## synergin, gamma (SYNRG), Equus caballus [ENSECAP00000006822]

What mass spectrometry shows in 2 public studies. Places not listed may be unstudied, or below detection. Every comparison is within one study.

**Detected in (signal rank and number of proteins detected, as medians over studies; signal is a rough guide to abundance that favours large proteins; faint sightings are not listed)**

• right atrium; no. 1600 of 4800 (1 study)
• left ventricle; no. 1600 of 4500 (1 study)
• right ventricle; no. 1600 of 4600 (1 study)
• left atrium; no. 1600 of 3500 (2 studies)